Citrate synthase, mitochondrial (cs) in Danio rerio

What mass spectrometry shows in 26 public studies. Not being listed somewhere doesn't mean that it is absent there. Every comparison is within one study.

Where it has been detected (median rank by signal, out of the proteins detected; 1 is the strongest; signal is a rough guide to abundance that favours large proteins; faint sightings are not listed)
ventricle; #51 of 5000 (1 study)
atrium; #63 of 5300 (1 study)
sperm; #70 of 4700 (1 study)
retina; #40 of 1300 (1 study)
brain; #33 of 800 (1 study)
heart atrium; #45 of 830 (1 study)
heart; #60 of 1200 (1 study)
PAC2 cells; #150 of 6400 (1 study)
testis; #73 of 1100 (1 study)
eye; #110 of 1700 (2 studies, 88 to 130)
heart ventricle; #56 of 440 (1 study)
larval trunk; #270 of 5700 (1 study)
tectum and habenula; #140 of 720 (1 study)
larva; #200 of 1300 (3 studies, 110 to 370)
liver; #310 of 3000 (2 studies, 160 to 460)
embryo; #380 of 3800 (3 studies, 260 to 480)
gastrointestinal tract; #290 of 1700 (1 study)
medulla oblongata; #180 of 580 (1 study)
endothelial cells; #350 of 2000 (1 study)
telencephalon; #270 of 700 (1 study)
gut; #260 of 480 (1 study)

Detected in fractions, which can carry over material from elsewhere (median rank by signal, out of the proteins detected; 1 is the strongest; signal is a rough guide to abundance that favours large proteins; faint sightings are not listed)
retina photoreceptors, outer segments; #50 of 1000 (1 study)
skeletal muscle, mitochondria; #68 of 1100 (1 study)
heart ventricle, half-decellularized extracellular matrix; #92 of 370 (1 study)
brain, myelin; #130 of 480 (1 study)
lens, nucleus; #400 of 1500 (1 study)

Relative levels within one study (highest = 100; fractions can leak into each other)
fractions of heart ventricle: whole 100, half-decellularized extracellular matrix 62, decellularized extracellular matrix 40

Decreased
whole eyes of adult zebrafish | bbs1 knockout vs wild type | 1.9× (n=4)

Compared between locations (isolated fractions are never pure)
lens of adult wild-type AB zebrafish | lens nucleus vs lens cortex | 2.2× higher (n=3)